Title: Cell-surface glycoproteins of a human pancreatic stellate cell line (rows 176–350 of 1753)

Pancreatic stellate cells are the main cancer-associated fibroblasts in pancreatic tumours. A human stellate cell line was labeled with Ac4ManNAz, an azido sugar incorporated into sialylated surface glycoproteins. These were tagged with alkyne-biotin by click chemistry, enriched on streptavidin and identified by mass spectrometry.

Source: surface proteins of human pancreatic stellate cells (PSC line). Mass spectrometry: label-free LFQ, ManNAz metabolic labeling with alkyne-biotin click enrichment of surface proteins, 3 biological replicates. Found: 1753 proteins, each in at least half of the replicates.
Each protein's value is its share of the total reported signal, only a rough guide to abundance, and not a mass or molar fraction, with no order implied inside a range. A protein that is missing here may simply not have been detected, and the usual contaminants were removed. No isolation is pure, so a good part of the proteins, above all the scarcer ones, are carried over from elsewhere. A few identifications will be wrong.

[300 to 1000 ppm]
gene_name,protein
ABCE1,ATP-binding cassette sub-family E member 1
ACAT1,"Acetyl-CoA acetyltransferase, mitochondrial"
ACOT9,"Acyl-coenzyme A thioesterase 9, mitochondrial"
ACSL1,Long-chain-fatty-acid--CoA ligase 1
ACSL4,Long-chain-fatty-acid--CoA ligase 4
ACTN1,Alpha-actinin-1
ACVR1,Activin receptor type-1
ADAM17,Disintegrin and metalloproteinase domain-containing protein 17
ADAM9,Disintegrin and metalloproteinase domain-containing protein 9
ADAMTSL1,ADAMTS-like protein 1
ADCY3,Adenylate cyclase type 3
ADPGK,ADP-dependent glucokinase
AGK,"Acylglycerol kinase, mitochondrial"
ANXA1,Annexin A1
APP,Amyloid-beta precursor protein
ARF4,ADP-ribosylation factor 4
ATP1B1,Sodium/potassium-transporting ATPase subunit beta-1
ATP2B4,Plasma membrane calcium-transporting ATPase 4
ATP5PO,"ATP synthase peripheral stalk subunit OSCP, mitochondrial"
ATRN,Attractin
BST2,Bone marrow stromal antigen 2
BTN2A1,Butyrophilin subfamily 2 member A1
CACHD1,VWFA and cache domain-containing protein 1
CALD1,Caldesmon 1
CAND1,Cullin-associated NEDD8-dissociated protein 1
CBARP,Voltage-dependent calcium channel beta subunit-associated regulatory protein
CCT3,T-complex protein 1 subunit gamma
CCT4,T-complex protein 1 subunit delta
CD63,CD63 antigen
CDH11,Cadherin-11
CDH13,Cadherin-13
CDH4,Cadherin-4
CFL1,Cofilin-1
CKAP4,Cytoskeleton-associated protein 4
CLMP,CXADR-like membrane protein
CLTC,Clathrin heavy chain 1
COL6A3,Collagen alpha-3(VI) chain
CRIP2,Cysteine-rich protein 2
CTNNA1,Catenin alpha-1
DIAPH1,Protein diaphanous homolog 1
DPM1,Dolichol-phosphate mannosyltransferase subunit 1
DYNC1H1,Cytoplasmic dynein 1 heavy chain 1
ECPAS,Proteasome adapter and scaffold protein ECM29
EEF2,Elongation factor 2
EIF4A1,Eukaryotic initiation factor 4A-I
ENPP1,Ectonucleotide pyrophosphatase/phosphodiesterase family member 1
EPHB2,Ephrin type-B receptor 2
EPHB4,Ephrin type-B receptor 4
ERBB2,Receptor tyrosine-protein kinase erbB-2
F2R,Proteinase-activated receptor 1
F3,Tissue factor
FAM171A1,Protein FAM171A1
FAT1,Protocadherin Fat 1
FGFR1,Fibroblast growth factor receptor 1
FKBP11,Peptidyl-prolyl cis-trans isomerase FKBP11
FLRT2,Leucine-rich repeat transmembrane protein FLRT2
FLRT3,Leucine-rich repeat transmembrane protein FLRT3
FZD7,Frizzled-7
GIGYF2,GRB10-interacting GYF protein 2
GLT8D1,Glycosyltransferase 8 domain-containing protein 1
GPC6,Glypican-6
GPR176,G-protein coupled receptor 176
GPX8,Probable glutathione peroxidase 8
HLA-B,"HLA class I histocompatibility antigen, B alpha chain"
HLA-C,"HLA class I histocompatibility antigen, C alpha chain"
HSP90AB1,Heat shock protein HSP 90-beta
HSPA5,Endoplasmic reticulum chaperone BiP
HSPB1,Heat shock protein beta-1
IGF1R,Insulin-like growth factor 1 receptor
IGF2R,Cation-independent mannose-6-phosphate receptor
IL1RAP,Interleukin-1 receptor accessory protein
ILK,Scaffold protein ILK
IPO5,Importin-5
JAM3,Junctional adhesion molecule C
KPNB1,Importin subunit beta-1
LASP1,LIM and SH3 domain protein 1
LAYN,Layilin
LDHA,L-lactate dehydrogenase A chain
LGALS3,Galectin-3
LIFR,Leukemia inhibitory factor receptor
LIMS3,LIM and senescent cell antigen-like-containing domain protein
LMCD1,LIM and cysteine-rich domains protein 1
LNPEP,Leucyl-cystinyl aminopeptidase
LOX,Protein-lysine 6-oxidase
LRRC32,Transforming growth factor beta activator LRRC32
LRRC8C,Volume-regulated anion channel subunit LRRC8C
MACF1,"Microtubule-actin cross-linking factor 1, isoforms 1/2/3/4/5"
MBOAT7,Membrane-bound acylglycerophosphatidylinositol O-acyltransferase MBOAT7
MCAM,Cell surface glycoprotein MUC18
MET,Hepatocyte growth factor receptor
MSN,Moesin
MT-ATP8,ATP synthase F(0) complex subunit 8
MTHFD1,"C-1-tetrahydrofolate synthase, cytoplasmic"
MYO1B,Unconventional myosin-Ib
NAMPT,Nicotinamide phosphoribosyltransferase
NCAM2,Neural cell adhesion molecule 2
NCLN,BOS complex subunit NCLN
NEK7,Serine/threonine-protein kinase Nek7
NEO1,Neogenin
NNT,"NAD(P) transhydrogenase, mitochondrial"
NOTCH3,Neurogenic locus notch homolog protein 3
OSMR,Oncostatin-M-specific receptor subunit beta
PANX1,Pannexin-1
PCDH18,Protocadherin-18
PCDH9,Protocadherin-9
PCDHGA12,Protocadherin gamma-A12
PCK2,"Phosphoenolpyruvate carboxykinase [GTP], mitochondrial"
PDIA3,Protein disulfide-isomerase A3
PEAR1,Platelet endothelial aggregation receptor 1
PLAT,Tissue-type plasminogen activator
PLPP1,Phospholipid phosphatase 1
PLXNA3,Plexin-A3
POSTN,Periostin
PPIA,Peptidyl-prolyl cis-trans isomerase A
PPIB,Peptidyl-prolyl cis-trans isomerase B
PRKDC,DNA-dependent protein kinase catalytic subunit
PRSS1/PRSS3P2/PRSS2,Serine protease 1
PTPN1,Tyrosine-protein phosphatase non-receptor type 1
RACK1,Small ribosomal subunit protein RACK1
RECK,Reversion-inducing cysteine-rich protein with Kazal motifs
RFTN1,Raftlin
ROR2,Tyrosine-protein kinase transmembrane receptor ROR2
RPL23A,Large ribosomal subunit protein uL23
RPL26,Large ribosomal subunit protein uL24
RPL4,Large ribosomal subunit protein uL4
RPL6,Large ribosomal subunit protein eL6
RPL7A,Large ribosomal subunit protein eL8
RPN1,Dolichyl-diphosphooligosaccharide--protein glycosyltransferase subunit 1
RPS14,Small ribosomal subunit protein uS11
RPS20,Small ribosomal subunit protein uS10
RPS25,Small ribosomal subunit protein eS25
RPS29,Small ribosomal subunit protein uS14
RPS3,Small ribosomal subunit protein uS3
RPS3A,Small ribosomal subunit protein eS1
RPS4X,"Small ribosomal subunit protein eS4, X isoform"
RRBP1,Ribosome-binding protein 1
S100A10,Protein S100-A10
SDC1,Syndecan-1
SDK2,Protein sidekick-2
SEC61B,Protein transport protein Sec61 subunit beta
SFXN1,Sideroflexin-1
SFXN3,Sideroflexin-3
SIRPA/SIRPB1,Tyrosine-protein phosphatase non-receptor type substrate 1
SLC12A4,Solute carrier family 12 member 4
SLC16A1,Monocarboxylate transporter 1
SLC16A3,Monocarboxylate transporter 4
SLC1A4,Neutral amino acid transporter A
SLC25A1,"Tricarboxylate transport protein, mitochondrial"
SLC25A11,Mitochondrial 2-oxoglutarate/malate carrier protein
SLC25A5,ADP/ATP translocase 2
SLC2A3/SLC2A14,"Solute carrier family 2, facilitated glucose transporter member 3"
SLC38A2,Sodium-coupled neutral amino acid symporter 2
SLC39A14,Metal cation symporter ZIP14
SLC43A2,Large neutral amino acids transporter small subunit 4
SLC44A1,Choline transporter-like protein 1
SLC7A1,High affinity cationic amino acid transporter 1
SLC8A1,Sodium/calcium exchanger 1
SMAGP,Small cell adhesion glycoprotein
SRP54,Signal recognition particle subunit SRP54
SUSD2,Sushi domain-containing protein 2
SYPL1,Synaptophysin like 1
TCP1,T-complex protein 1 subunit alpha
TECR,Very-long-chain enoyl-CoA reductase
TMEM119,Transmembrane protein 119
TMEM30A,Cell cycle control protein 50A
TMEM33,Transmembrane protein 33
TNFRSF10B,Tumor necrosis factor receptor superfamily member 10B
TNFSF4,Tumor necrosis factor ligand superfamily member 4
TSPAN4,Tetraspanin-4
TSPAN9,Tetraspanin-9
TTN,Titin
TUBB,Tubulin beta chain
UACA,Uveal autoantigen with coiled-coil domains and ankyrin repeats
UBE3C,Ubiquitin-protein ligase E3C
UQCRQ,Cytochrome b-c1 complex subunit 8